clpC – Class III stress response-related ATPase, AAA+ superfamily, Clostridioides difficile

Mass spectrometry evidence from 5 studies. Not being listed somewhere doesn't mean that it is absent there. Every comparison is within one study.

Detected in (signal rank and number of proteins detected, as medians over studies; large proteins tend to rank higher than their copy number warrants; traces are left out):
• spores [#28 of 1100 (1 study)]
• cultured cells (Clostridioides difficile with Agathobacter rectalis) [#210 of 1700 (1 study)]
• cultured cells [#300 of 1600 (3 studies, 280 to 510)]

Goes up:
• spores of Clostridioides difficile 630 vs vegetative cells of Clostridioides difficile 630 grown in culture | spores vs vegetative cells | 2-fold (n=3)